APZ42_029056, Ubiquilin-2 in Daphnia magna

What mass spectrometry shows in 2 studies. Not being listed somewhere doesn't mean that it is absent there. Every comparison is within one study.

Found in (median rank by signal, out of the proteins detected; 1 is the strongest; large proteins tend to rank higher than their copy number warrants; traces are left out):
* gut [rank 750 of 5000 (1 study)]
* whole body [rank 930 of 4400 (1 study)]
* whole organism [rank 1100 of 2300 (1 study)]